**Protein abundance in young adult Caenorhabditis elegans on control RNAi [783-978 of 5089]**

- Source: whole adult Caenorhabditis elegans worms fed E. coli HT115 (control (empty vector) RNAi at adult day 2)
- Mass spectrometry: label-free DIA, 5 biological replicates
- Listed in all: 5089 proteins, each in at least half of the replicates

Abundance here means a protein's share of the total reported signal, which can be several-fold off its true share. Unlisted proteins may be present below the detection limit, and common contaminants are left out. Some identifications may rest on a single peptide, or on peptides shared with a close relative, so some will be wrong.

| Rank | Gene name | Description | Amount (%) |
| --- | --- | --- | --- |
| 783 | idhb-1 | Probable isocitrate dehydrogenase [NAD] subunit beta, mitochondrial | 0.021 |
| 784 | art-1 | Probable very-long-chain enoyl-CoA reductase art-1 | 0.021 |
| 785 | CELE_T02D1.8 | DUF4440 domain-containing protein | 0.021 |
| 786 | erfa-3 | Eukaryotic Release FActor homolog | 0.021 |
| 787 | ndua-5 | Probable NADH dehydrogenase [ubiquinone] 1 alpha subcomplex subunit 5 | 0.021 |
| 788 | ddx-17 | DEAD boX helicase homolog | 0.021 |
| 789 | glb-1 | Globin-like protein | 0.021 |
| 790 | cox-5A | Cytochrome c oxidase subunit 5A, mitochondrial | 0.021 |
| 791 | npp-14 | Nuclear pore complex protein 14 | 0.02 |
| 792 | B0491.5 | Complex I-B14.7 | 0.02 |
| 793 | ubc-9 | SUMO-conjugating enzyme UBC9 | 0.02 |
| 794 | hrpa-1 | Heterogeneous nuclear ribonucleoprotein A1 | 0.02 |
| 795 | hsp-43 | Heat Shock Protein | 0.02 |
| 796 | CELE_F55H12.4 | DB domain-containing protein | 0.02 |
| 797 | C27B7.9 | INSulin related | 0.02 |
| 798 | emb-8 | NADPH--cytochrome P450 reductase | 0.02 |
| 799 | kynu-1 | Kynureninase | 0.02 |
| 800 | rpn-13 | Proteasomal ubiquitin receptor ADRM1 homolog | 0.02 |
| 801 | dpf-5 | Dipeptidyl Peptidase Four (IV) family | 0.02 |
| 802 | CELE_F21D5.1 | Phosphoacetylglucosamine mutase | 0.02 |
| 803 | CELE_ZK856.7 | Secreted protein | 0.02 |
| 804 | F09E5.3 | Putative deoxyribose-phosphate aldolase | 0.02 |
| 805 | C06A6.4 | Aminoacylase-1 | 0.02 |
| 806 | C02D5.4 | Glutathione S-transferase omega | 0.02 |
| 807 | ruvb-1 | RuvB-like 1 | 0.02 |
| 808 | mcm-2 | DNA helicase | 0.02 |
| 809 | haao-1 | 3-hydroxyanthranilate 3,4-dioxygenase | 0.02 |
| 810 | dhs-3 | Protein dhs-3 | 0.02 |
| 811 | lec-4 | Galectin | 0.02 |
| 812 | moc-1 | MOlybdenum Cofactor biosynthesis | 0.02 |
| 813 | aagr-2 | Acid Alpha Glucosidase Relate | 0.02 |
| 814 | gst-6 | Probable glutathione S-transferase 6 | 0.02 |
| 815 | alx-1 | Apoptosis-linked gene 2-interacting protein X 1 | 0.02 |
| 816 | VF13D12L.3 | Malate dehydrogenase | 0.02 |
| 817 | gyg-1 | Glycogenin-1 | 0.02 |
| 818 | ZK686.3 | Probable dolichyl-diphosphooligosaccharide--protein glycosyltransferase subunit 3 | 0.02 |
| 819 | skr-1 | Skp1-related protein | 0.02 |
| 820 | tag-173 | 2-oxoisovalerate dehydrogenase subunit beta, mitochondrial | 0.02 |
| 821 | CELE_T14G8.3 | Hypoxia up-regulated protein 1 | 0.02 |
| 822 | atad-3 | ATPase family AAA domain-containing protein 3 | 0.02 |
| 823 | rpn-5 | Proteasome Regulatory Particle, Non-ATPase-like | 0.019 |
| 824 | CELE_ZK829.7 | Enoyl reductase (ER) domain-containing protein | 0.019 |
| 825 | wah-1 | Worm AIF (Apoptosis inducing factor) Homolog | 0.019 |
| 826 | hphd-1 | Hydroxyacid-oxoacid transhydrogenase, mitochondrial | 0.019 |
| 827 | gst-10 | Glutathione S-transferase P 10 | 0.019 |
| 828 | cytb-5.2 | YTochrome B | 0.019 |
| 829 | mmcm-1 | Probable methylmalonyl-CoA mutase, mitochondrial | 0.019 |
| 830 | tba-4 | TuBulin, Alpha | 0.019 |
| 831 | hrpk-1 | Heterogeneous nuclear ribonucleoprotein K homolog | 0.019 |
| 832 | let-767 | Very-long-chain 3-oxooacyl-coA reductase let-767 | 0.019 |
| 833 | abhd-11.2 | ABHydrolase Domain containing homolog | 0.019 |
| 834 | lron-7 | ELRR (Extracellular Leucine-Rich Repeat) ONly | 0.019 |
| 835 | dhs-6 | DeHydrogenases, Short chain | 0.019 |
| 836 | gsnl-1 | Gelsolin-like protein 1 | 0.019 |
| 837 | arx-6 | Probable actin-related protein 2/3 complex subunit 4 | 0.019 |
| 838 | rpn-8 | Proteasome Regulatory Particle, Non-ATPase-like | 0.019 |
| 839 | unc-22 | Twitchin | 0.019 |
| 840 | clic-1 | Clathrin LIght Chain | 0.019 |
| 841 | nlp-26 | Neuropeptide-Like Protein | 0.019 |
| 842 | mop-25.1 | MO25 (MOuse embryo scaffolding Protein) homolog | 0.019 |
| 843 | hmg-12 | High mobility group protein hmg-12 | 0.019 |
| 844 | epi-1 | Laminin-like protein epi-1 | 0.019 |
| 845 | nsun-1 | 26S rRNA (cytosine-C(5))-methyltransferase nsun-1 | 0.019 |
| 846 | rnp-3 | RNP (RRM RNA binding domain) containing | 0.019 |
| 847 | pcbd-1 | Putative pterin-4-alpha-carbinolamine dehydratase | 0.019 |
| 848 | CELE_H03A11.2 | NLPC_P60 domain-containing protein | 0.019 |
| 849 | C15H9.9 | Protein sleepless | 0.019 |
| 850 | CELE_F25H2.4 | MPN domain-containing protein | 0.019 |
| 851 | nduf-5 | NADH Ubiquinone oxidoreductase Fe-S protein | 0.019 |
| 852 | arp-1 | Actin-Related Proteins | 0.018 |
| 853 | wars-1 | Tryptophanyl(W) Amino-acyl tRNA Synthetase | 0.018 |
| 854 | eif-2A | Eukaryotic translation initiation factor 2A | 0.018 |
| 855 | cpi-2 | Cystatin cpi-2 | 0.018 |
| 856 | ucr-2.3 | Ubiquinol-Cytochrome c oxidoReductase complex | 0.018 |
| 857 | clp-1 | Calpain clp-1 | 0.018 |
| 858 | CELE_F45H10.2 | Cytochrome b-c1 complex subunit 8 | 0.018 |
| 859 | ubc-18 | Ubiquitin-conjugating enzyme E2 ubc-18 | 0.018 |
| 860 | ttn-1 | Titin homolog | 0.018 |
| 861 | dpm-1 | Dolichol Phosphate Mannosyltransferase | 0.018 |
| 862 | app-1 | Xaa-Pro aminopeptidase app-1 | 0.018 |
| 863 | acly-1 | Probable ATP-citrate synthase | 0.018 |
| 864 | fat-1 | Omega-3 fatty acid desaturase fat-1 | 0.018 |
| 865 | ifc-2 | Intermediate filament protein ifc-2 | 0.018 |
| 866 | tcc-1 | Transmembrane and Coiled-Coil protein | 0.018 |
| 867 | K12H4.7 | Putative serine protease K12H4.7 | 0.018 |
| 868 | CELE_F46G10.1 | BTB domain-containing protein | 0.018 |
| 869 | sti-1 | Stress-induced-phosphoprotein 1 | 0.018 |
| 870 | djr-1.1 | Glutathione-independent glyoxalase DJR-1.1 | 0.018 |
| 871 | CELE_F21D5.7 | Signal recognition particle 54 kDa protein | 0.018 |
| 872 | rpa-1 | Probable replication factor A 73 kDa subunit | 0.018 |
| 873 | hmg-1.1 | HMG box domain-containing protein | 0.018 |
| 874 | sdha-2 | Succinate dehydrogenase [ubiquinone] flavoprotein subunit, mitochondrial | 0.018 |
| 875 | CELE_Y71H2AM.4 | NADH dehydrogenase [ubiquinone] 1 subunit C2 | 0.018 |
| 876 | aakg-1 | AMP-Activated protein Kinase Gamma subunit | 0.018 |
| 877 | ucr-2.2 | Ubiquinol-Cytochrome c oxidoReductase complex | 0.018 |
| 878 | dhs-25 | DeHydrogenases, Short chain | 0.018 |
| 879 | CELE_F49H12.5 | Thioredoxin domain-containing protein | 0.018 |
| 880 | gst-20 | Glutathione S-Transferase | 0.018 |
| 881 | F33H2.3 | Acidic leucine-rich nuclear phosphoprotein 32-related protein 1 | 0.018 |
| 882 | F09B12.3 | Putative phospholipase B-like 2 | 0.018 |
| 883 | pod-1 | Coronin-7 | 0.018 |
| 884 | CELE_F20D1.9 | Mitochondrial glutamate carrier 1 | 0.018 |
| 885 | Y46E12BL.2 | Ribosomal RNA-processing protein 12-like conserved domain-containing protein | 0.018 |
| 886 | sec-24.1 | Yeast SEC homolog | 0.018 |
| 887 | bub-3 | Mitotic checkpoint protein bub-3 | 0.018 |
| 888 | rab-1 | RAB family | 0.018 |
| 889 | copd-1 | Probable coatomer subunit delta | 0.018 |
| 890 | Y51H4A.7 | Probable urocanate hydratase | 0.018 |
| 891 | ampd-1 | Adenosine MonoPhosphate Deaminase homolog | 0.018 |
| 892 | C05C10.3 | Probable succinyl-CoA:3-ketoacid coenzyme A transferase, mitochondrial | 0.018 |
| 893 | CELE_K10C2.1 | Carboxypeptidase | 0.018 |
| 894 | vbh-1 | Vasa-and Belle-like Helicase | 0.018 |
| 895 | col-122 | COLlagen | 0.018 |
| 896 | tomm-40 | Mitochondrial import receptor subunit TOM40 homolog | 0.017 |
| 897 | lpd-9 | LiPid Depleted | 0.017 |
| 898 | CELE_Y47G6A.15 | DUF148 domain-containing protein | 0.017 |
| 899 | CELE_T04A8.6 | RRM domain-containing protein | 0.017 |
| 900 | CELE_T21H3.1 | Fungal lipase-type domain-containing protein | 0.017 |
| 901 | ech-7 | Enoyl-CoA Hydratase | 0.017 |
| 902 | CELE_T11G6.8 | Pre-mRNA-splicing factor RBM22 | 0.017 |
| 903 | Y57G11C.3 | Putative 6-phosphogluconolactonase | 0.017 |
| 904 | CELE_F57C2.5 | Strictosidine synthase conserved region domain-containing protein | 0.017 |
| 905 | eif-3.E | Eukaryotic translation initiation factor 3 subunit E | 0.017 |
| 906 | gpb-1 | Guanine nucleotide-binding protein subunit beta-1 | 0.017 |
| 907 | CELE_Y42H9AR.1 | PDZ GRASP-type domain-containing protein | 0.017 |
| 908 | CELE_Y50D4B.4 | PAW domain-containing protein | 0.017 |
| 909 | CELE_F42C5.9 | PH domain-containing protein | 0.017 |
| 910 | srp-7 | Serpin domain-containing protein | 0.017 |
| 911 | CELE_Y71H2AR.1 | Thioredoxin domain-containing protein 17 | 0.017 |
| 912 | eif-3.H | Eukaryotic translation initiation factor 3 subunit H | 0.017 |
| 913 | T19H12.2 | Acidic leucine-rich nuclear phosphoprotein 32-related protein 2 | 0.017 |
| 914 | CELE_Y48G1A.4 | Nucleolar protein 14 | 0.017 |
| 915 | R102.4 | Uncharacterized protein R102.4 | 0.017 |
| 916 | adh-1 | Alcohol dehydrogenase 1 | 0.017 |
| 917 | nars-1 | Asparagine--tRNA ligase, cytoplasmic | 0.017 |
| 918 | ostd-1 | Dolichyl-diphosphooligosaccharide--protein glycosyltransferase subunit 2 | 0.017 |
| 919 | cpn-1 | CPN-1 | 0.017 |
| 920 | CELE_R08E5.3 | Methyltransferase domain-containing protein | 0.017 |
| 921 | mrpl-12 | Mitochondrial Ribosomal Protein, Large | 0.017 |
| 922 | pfd-5 | Probable prefoldin subunit 5 | 0.017 |
| 923 | cbs-1 | Cystathionine beta-synthase cbs-1 | 0.017 |
| 924 | nmy-2 | Non-muscle MYosin | 0.017 |
| 925 | cdc-48.2 | Transitional endoplasmic reticulum ATPase homolog 2 | 0.017 |
| 926 | ngp-1 | Nuclear/nucleolar GTP-binding Protein family | 0.017 |
| 927 | CELE_F54F7.6 | Conserved plasma membrane protein | 0.017 |
| 928 | usp-5 | Ubiquitin carboxyl-terminal hydrolase | 0.017 |
| 929 | cpt-2 | Carnitine Palmitoyl Transferase | 0.017 |
| 930 | dao-5 | Nucleolar protein dao-5 | 0.017 |
| 931 | ppm-1.A | Protein phosphatase ppm-1.A | 0.017 |
| 932 | Y54F10AM.8 | Putative phospholipase B-like 3 | 0.017 |
| 933 | col-80 | Putative cuticle collagen 80 | 0.017 |
| 934 | vps-4 | Related to yeast Vacuolar Protein Sorting factor | 0.017 |
| 935 | abcf-2 | ABC transporter, class F | 0.016 |
| 936 | plin-1 | Perilipin-1 homolog | 0.016 |
| 937 | alh-3 | 10-formyltetrahydrofolate dehydrogenase | 0.016 |
| 938 | deb-1 | Vinculin | 0.016 |
| 939 | cchl-1 | Probable holocytochrome-c-type synthase | 0.016 |
| 940 | CELE_Y39G8B.1 | NADP-dependent oxidoreductase domain-containing protein | 0.016 |
| 941 | spg-7 | AFG3-like protein spg-7 | 0.016 |
| 942 | CELE_F47G9.1 | GOLD domain-containing protein | 0.016 |
| 943 | ttr-24 | TransThyretin-Related family domain | 0.016 |
| 944 | Y92H12BR.3 | Uncharacterized protein Y92H12BR.3 | 0.016 |
| 945 | CELE_F44G3.2 | arginine kinase | 0.016 |
| 946 | gyf-1 | GYF domain-containing protein gyf-1 | 0.016 |
| 947 | CELE_Y44E3A.6 | FHA domain-containing protein | 0.016 |
| 948 | mog-2 | Probable U2 small nuclear ribonucleoprotein A' | 0.016 |
| 949 | let-711 | CCR4-NOT transcription complex subunit let-711 | 0.016 |
| 950 | atx-2 | ATX (Ataxin) related | 0.016 |
| 951 | CELE_T12B3.3 | GP-PDE domain-containing protein | 0.016 |
| 952 | alh-7 | ALdehyde deHydrogenase | 0.016 |
| 953 | rab-6.2 | Ras-related protein rab-6.2 | 0.016 |
| 954 | gmps-1 | Probable GMP synthase [glutamine-hydrolyzing] | 0.016 |
| 955 | lsm-4 | Probable U6 snRNA-associated Sm-like protein LSm4 | 0.016 |
| 956 | Y73F4A.1 | DOMON domain-containing protein Y73F4A.1 | 0.016 |
| 957 | vab-10 | Spectrin beta chain | 0.016 |
| 958 | pptr-1 | Serine/threonine-protein phosphatase 2A regulatory subunit pptr-1 | 0.016 |
| 959 | ech-4 | Enoyl-CoA Hydratase | 0.016 |
| 960 | oig-2 | One IG domain | 0.016 |
| 961 | T03F6.3 | Glucosamine-6-phosphate deaminase | 0.016 |
| 962 | dpy-4 | DumPY: shorter than wild-type | 0.016 |
| 963 | mec-12 | Tubulin alpha-3 chain | 0.016 |
| 964 | mev-1 | Succinate dehydrogenase cytochrome b560 subunit, mitochondrial | 0.016 |
| 965 | CELE_ZK1058.9 | Uncharacterized protein | 0.016 |
| 966 | F13E6.1 | Uncharacterized protein F13E6.1 | 0.016 |
| 967 | ddx-19 | DEAD boX helicase homolog | 0.016 |
| 968 | CELE_Y66D12A.9 | Proteasome activator complex subunit 3 | 0.016 |
| 969 | K11H3.3 | Putative tricarboxylate transport protein, mitochondrial | 0.016 |
| 970 | C30H7.2 | Thioredoxin domain-containing protein | 0.016 |
| 971 | ndub-7 | NADH dehydrogenase [ubiquinone] 1 beta subcomplex subunit 7 | 0.016 |
| 972 | mthf-1 | Probable methylenetetrahydrofolate reductase (NADPH) | 0.016 |
| 973 | C37C3.2 | Eukaryotic translation initiation factor 5 | 0.016 |
| 974 | C06A6.2 | MADF domain-containing protein | 0.016 |
| 975 | dpt-1 | Dipeptidyl Peptidase Three | 0.016 |
| 976 | prp-8 | Pre-mRNA-splicing factor 8 homolog | 0.016 |
| 977 | ugt-22 | UDP-glucuronosyltransferase | 0.016 |
| 978 | lpd-5 | LiPid Depleted | 0.016 |